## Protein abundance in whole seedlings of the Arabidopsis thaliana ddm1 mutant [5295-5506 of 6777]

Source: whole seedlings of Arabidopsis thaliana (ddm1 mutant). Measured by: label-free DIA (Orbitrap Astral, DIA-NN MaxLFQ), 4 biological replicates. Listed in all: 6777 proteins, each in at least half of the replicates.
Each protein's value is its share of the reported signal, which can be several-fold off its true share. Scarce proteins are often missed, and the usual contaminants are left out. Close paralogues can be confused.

symbol,protein_name,abundance (ppm),found_in
VAMP727,Vesicle-associated membrane protein 727,2.1,4/4
At5g48840,Pantoate--beta-alanine ligase,2.1,3/4
At3g04500,Putative RRM-containing protein,2.1,4/4
DJC65,At1g77930,2.1,4/4
KIN7D,"Kinesin-like protein KIN-7D, mitochondrial",2.1,4/4
At5g25940,Nodulin-like protein,2.1,4/4
LAMP1,Probable glutamate carboxypeptidase LAMP1,2.1,4/4
FDM1,Factor of DNA methylation 1,2.1,3/4
At5g25270,Ubiquitin-like superfamily protein,2.1,4/4
At4g32960,BRISC and BRCA1-A complex member 1,2.1,4/4
DHFS,Dihydrofolate synthetase,2.1,4/4
BIG2,Brefeldin A-inhibited guanine nucleotide-exchange protein 2,2.1,3/4
At4g25770,Alpha/beta-Hydrolases superfamily protein,2.1,4/4
CAR7,Protein C2-DOMAIN ABA-RELATED 7,2.1,4/4
At3g48380,Probable Ufm1-specific protease,2.1,4/4
At3g29075,Glycine-rich protein,2.1,4/4
SWI3B,SWI/SNF complex subunit SWI3B,2.1,4/4
EREL1,PX domain-containing protein EREL1,2.1,3/4
UEV1A,Ubiquitin-conjugating enzyme E2 variant 1A,2.1,4/4
PLDBETA1,Phospholipase D beta 1,2.1,4/4
UIEF1,At4g10970,2.1,3/4
ATXR2,Histone-lysine N-methyltransferase ATXR2,2,4/4
DGK5,Diacylglycerol kinase 5,2,4/4
At1g73170,P-loop containing nucleoside triphosphate hydrolases superfamily protein,2,4/4
MCM4,DNA replication licensing factor MCM4,2,4/4
T31B5_130,Uncharacterized protein At5g13310,2,3/4
NAS1,Nicotianamine synthase 1,2,4/4
At2g25620,Probable protein phosphatase 2C 22,2,4/4
ABCC2,"ABC transporter D family member 2, chloroplastic",2,4/4
FHIT,Bifunctional bis(5'-adenosyl)-triphosphatase/adenylylsulfatase FHIT,2,4/4
RH9,"DEAD-box ATP-dependent RNA helicase 9, mitochondrial",2,4/4
At1g14170,F7A19.25 protein,2,4/4
LIG1,DNA ligase 1,2,4/4
WRKY1,WRKY transcription factor 1,2,4/4
SEC23E,Protein transport protein SEC23 E,2,4/4
SEOB,Protein SIEVE ELEMENT OCCLUSION B,2,3/4
FCLY,Farnesylcysteine lyase,2,4/4
F24I3.80,At3g57000,2,3/4
At1g23100,Protein groES,2,4/4
At3g28040,Probably inactive leucine-rich repeat receptor-like protein kinase At3g28040,2,4/4
SRM1,Transcription factor SRM1,2,4/4
SYD,Chromatin structure-remodeling complex protein SYD,2,4/4
LQY1,"Protein disulfide-isomerase LQY1, chloroplastic",2,4/4
At1g01730,T1N6.14 protein,2,4/4
At4g01995,Beta-carotene isomerase D27,2,4/4
MIRO2,Mitochondrial Rho GTPase 2,2,3/4
SBT2.6,Subtilisin-like protease SBT2.6,2,2/4
At5g66590,"CAP (Cysteine-rich secretory proteins, Antigen 5, and Pathogenesis-related 1 protein) superfamily protein",2,4/4
NUGWD1,At5g11240,2,4/4
TRPA1,Tryptophan synthase alpha chain,2,4/4
At1g69340,Appr-1-p processing enzyme family protein,2,4/4
F24M12.40,soluble epoxide hydrolase,2,4/4
PER54,Peroxidase 54,2,2/4
At3g05100,S-adenosyl-L-methionine-dependent methyltransferases superfamily protein,2,4/4
TCP14,Transcription factor TCP14,2,4/4
TATC,"Sec-independent protein translocase protein TATC, chloroplastic",2,4/4
CYP706A6,At4g12320,2,4/4
FTSHI4,"Probable inactive ATP-dependent zinc metalloprotease FTSHI 4, chloroplastic",2,4/4
BBD1,Bifunctional nuclease 1,1.9,3/4
At1g23280,Protein MAK16 homolog,1.9,3/4
At1g14270,CAAX amino terminal protease family protein,1.9,4/4
BCAT4,Methionine aminotransferase BCAT4,1.9,2/4
SEC23D,Protein transport protein SEC23 D,1.9,4/4
At5g18550,Zinc finger CCCH domain-containing protein 58,1.9,4/4
At5g15980,Small ribosomal subunit protein mS81 (rPPR8),1.9,4/4
At4g12230,Maspardin,1.9,4/4
PAP15,Purple acid phosphatase 15,1.9,4/4
NRPB5A,DNA-directed RNA polymerases II and IV subunit 5A,1.9,2/4
A_TM021B04.14,A_TM021B04.14 protein,1.9,4/4
At5g15640,Mitochondrial substrate carrier family protein,1.9,4/4
At3g15110,At3g15110,1.9,4/4
SCD1,DENN domain and WD repeat-containing protein SCD1,1.9,3/4
MSR1,Protein MANNAN SYNTHESIS-RELATED 1,1.9,4/4
ISTL2,At1g25420/F2J7_16,1.9,4/4
RE,"Protein RETICULATA, chloroplastic",1.9,4/4
At3g24190,AT3g24190/MUJ8_17,1.9,4/4
At3g16560,Probable protein phosphatase 2C 40,1.9,3/4
ORG4,OBP3-responsive protein 4 (ORG4),1.9,4/4
At3g05500,REF/SRPP-like protein At3g05500,1.9,4/4
NOP2B,26S rRNA (cytosine-C(5))-methyltransferase NOP2B,1.9,3/4
KINUA,Kinesin-like protein KIN-UA,1.9,3/4
MDF20.8,At5g55640,1.9,4/4
RPL34,Large ribosomal subunit protein bL34c,1.9,3/4
At1g26300,At1g26300/F28B23_4,1.9,4/4
CML26,Probable calcium-binding protein CML26,1.9,3/4
KIN5D,Kinesin-like protein KIN-5D,1.9,4/4
CML35,Probable calcium-binding protein CML35,1.9,2/4
TRX2,Thioredoxin H2,1.9,2/4
At2g31800,At2g31800,1.9,4/4
CPN60A2,"Chaperonin 60 subunit alpha 2, chloroplastic",1.9,4/4
ZDP,Polynucleotide 3'-phosphatase ZDP,1.9,3/4
GASA6,Gibberellin-regulated protein 6,1.9,4/4
CPL1,RNA polymerase II C-terminal domain phosphatase-like 1,1.9,3/4
HDA5,Histone deacetylase 5,1.9,4/4
COG5,Conserved oligomeric Golgi complex subunit 5,1.9,4/4
COG1,Conserved oligomeric Golgi complex subunit 1,1.9,4/4
At4g38930,,1.9,4/4
UGT71B7,UDP-glycosyltransferase 71B7,1.9,4/4
At5g48900,Probable pectate lyase 20,1.9,4/4
PRORP1,"Proteinaceous RNase P 1, chloroplastic/mitochondrial",1.9,4/4
At1g75460,ATP-dependent protease La (LON) domain protein,1.9,4/4
At5g02560,Probable histone H2A.4,1.8,4/4
At2g43180,Phosphoenolpyruvate carboxylase family protein,1.8,4/4
AGL26,At5g26880,1.8,2/4
DL4720W,At4g17370,1.8,4/4
At4g17085,Membrane lipoprotein,1.8,3/4
ACH2,Acyl-CoA hydrolase 2,1.8,4/4
AT1TE45315__longsense__AT1TE45315.1:207:,,1.8,4/4
DYRKP-1,AT3g17750/MIG5_4,1.8,4/4
At3g54680,AT3g54680/T5N23_40,1.8,4/4
PYL4,Abscisic acid receptor PYL4,1.8,4/4
RABA4B,Ras-related protein RABA4b,1.8,4/4
O3L1,Protein OXIDATIVE STRESS 3 LIKE 1,1.8,4/4
At1g52320,"BZIP protein, putative; 48652-45869",1.8,4/4
BCHC2,BEACH domain-containing protein C2,1.8,4/4
At1g75980,Protein Abitram,1.8,4/4
At5g06660,Calcium load-activated calcium channel,1.8,3/4
PME31,Pectinesterase 31,1.8,3/4
MWD22.12,AT5G51180 protein,1.8,4/4
At5g35200,Putative clathrin assembly protein At5g35200,1.8,3/4
PLR3,Probable pinoresinol-lariciresinol reductase 3,1.8,4/4
NBR1,Protein NBR1 homolog,1.8,4/4
At1g12850,At1g12850/F13K23_8,1.8,4/4
At3g60510,"3-hydroxyisobutyryl-CoA hydrolase-like protein 1, mitochondrial",1.8,2/4
At2g01220,Nucleotidylyl transferase superfamily protein,1.8,4/4
At3g15290,3-hydroxyacyl-CoA dehydrogenase family protein,1.8,4/4
CTF2A,FAD/NAD(P)-binding oxidoreductase family protein,1.8,4/4
VPS20.2,Vacuolar protein sorting-associated protein 20 homolog 2,1.8,4/4
GLO5,Glycolate oxidase 3,1.8,2/4
CYP51G1,Sterol 14-demethylase,1.8,4/4
PES,Pescadillo homolog,1.8,4/4
SQS1,Squalene synthase 1,1.8,4/4
TRS120,Trafficking protein particle complex II-specific subunit 120 homolog,1.8,4/4
KLCR2,Protein KINESIN LIGHT CHAIN-RELATED 2,1.8,4/4
SBT2.2,Subtilisin-like protease SBT2.2,1.8,4/4
At5g19900,AT5G19900 protein,1.8,4/4
VPS41,Vacuolar protein sorting-associated protein 41 homolog,1.8,4/4
At4g26965,NADH dehydrogenase [ubiquinone] 1 alpha subcomplex subunit 12,1.8,4/4
SPMS,Spermine synthase,1.8,3/4
At4g04320,Malonyl-CoA decarboxylase family protein,1.7,4/4
SYP52,Syntaxin-52,1.7,4/4
RPL3B,Large ribosomal subunit protein uL3m,1.7,4/4
AE7,Protein AE7,1.7,4/4
ARFC1,ADP-ribosylation factor C1,1.7,4/4
TFCE,Tubulin-folding cofactor E,1.7,4/4
PSD3,Phosphatidylserine decarboxylase proenzyme 3,1.7,3/4
POB1,BTB/POZ domain-containing protein POB1,1.7,4/4
DL3140C,Pentatricopeptide repeat (PPR) superfamily protein,1.7,4/4
ATSEC62,Translocation protein SEC62,1.7,3/4
CID6,Polyadenylate-binding protein-interacting protein 6,1.7,4/4
At3g28700,Protein arginine methyltransferase NDUFAF7,1.7,4/4
SIA1,Sialyltransferase-like protein 1,1.7,3/4
DCP5-L,Decapping 5-like protein,1.7,4/4
CASP4,Casparian strip membrane protein 4,1.7,3/4
At2g03980,GDSL esterase/lipase At2g03980,1.7,3/4
TH2,"Bifunctional TH2 protein, mitochondrial",1.7,4/4
CUV,Pre-mRNA-splicing factor ATP-dependent RNA helicase DEAH7,1.7,4/4
At1g12010,1-aminocyclopropane-1-carboxylate oxidase 3,1.7,3/4
IPT9,tRNA dimethylallyltransferase 9,1.7,4/4
At5g64680,Mediator-associated protein 2,1.7,3/4
HPAT1,Hydroxyproline O-arabinosyltransferase 1,1.7,4/4
DYW7,Pentatricopeptide repeat-containing protein At1g19720,1.7,4/4
ALA1,Phospholipid-transporting ATPase 1,1.7,3/4
At2g28450,Zinc finger CCCH domain-containing protein 24,1.7,4/4
At1g09290,Uncharacterized protein At1g09290,1.7,3/4
PDPK2,3-phosphoinositide-dependent protein kinase 2,1.7,3/4
CSK,"Chloroplast sensor kinase, chloroplastic",1.7,4/4
FPGS2,Folylpolyglutamate synthase,1.7,4/4
KLCR3,Protein KINESIN LIGHT CHAIN-RELATED 3,1.7,4/4
ACR3,ACT domain-containing protein ACR3,1.7,4/4
NUP214,Nuclear pore complex protein NUP214,1.7,4/4
At3g08947,ARM repeat superfamily protein,1.7,2/4
ABCB29,"ABC transporter B family member 29, chloroplastic",1.7,4/4
At5g41870,At5g41870,1.7,4/4
RNC3,At1g55140,1.7,2/4
COG7,Conserved oligomeric Golgi complex subunit 7,1.7,4/4
At5g53180,Polypyrimidine tract-binding protein homolog 2,1.7,4/4
At5g14050,U3 small nucleolar RNA-associated protein 18 homolog,1.7,3/4
At2g25310,ER membrane protein complex subunit-like protein (DUF2012),1.7,4/4
LACS7,"Long chain acyl-CoA synthetase 7, peroxisomal",1.7,4/4
ARD4,Acireductone dioxygenase 4,1.7,3/4
BIA2,Acetyl-CoA:benzylalcohol acetyltranferase-like protein,1.6,4/4
At3g58760,Integrin-linked protein kinase family,1.6,4/4
F6H11.40,Protein arginine N-methyltransferase 2,1.6,4/4
TRAPPC12,At4g39820,1.6,4/4
STT3B,Dolichyl-diphosphooligosaccharide--protein glycosyltransferase subunit STT3B,1.6,4/4
MHK10.4,Nucleolar protein gar2-like protein,1.6,4/4
THO6,THO complex subunit 6,1.6,4/4
LTL1,GDSL esterase/lipase LTL1,1.6,3/4
DL4605C,Pleckstrin homology (PH) domain-containing protein,1.6,4/4
F16G20.170:F16G20.180,PLAC8 family protein,1.6,4/4
PAP18,Purple acid phosphatase 18,1.6,2/4
PAT1H1,Protein PAT1 homolog 1,1.6,3/4
LCYB,Lycopene beta/epsilon cyclase protein,1.6,4/4
MYH9.10,non-specific serine/threonine protein kinase,1.6,3/4
At3g19800,"Large ribosomal RNA subunit accumulation protein YCED homolog 2, chloroplastic",1.6,3/4
PBE2,Proteasome subunit beta type-5-B,1.6,4/4
At3g18640,Zinc finger CCCH domain-containing protein 38,1.6,3/4
REM19,B3 domain-containing protein REM19,1.6,4/4
RPA3B,Replication protein A 14 kDa subunit B,1.6,2/4
At1g01350,Zinc finger CCCH domain-containing protein 1,1.6,3/4
At3g56120,tRNA (guanine(37)-N(1))-methyltransferase 1,1.6,3/4
CALS10,Callose synthase 10,1.6,4/4
HY5,Transcription factor HY5,1.6,4/4
KIN10,SNF1-related protein kinase catalytic subunit alpha KIN10,1.6,4/4
MNS3,"Mannosyl-oligosaccharide 1,2-alpha-mannosidase MNS3",1.6,2/4
LNP22,At4g31080,1.6,4/4
GIF1,GRF1-interacting factor 1,1.6,4/4
HDA15,Histone deacetylase 15,1.6,4/4
NSH3,Nucleoside hydrolase 3,1.6,4/4
At5g16930,AAA-type ATPase family protein,1.6,4/4
NUG2,Nuclear/nucleolar GTPase 2,1.6,3/4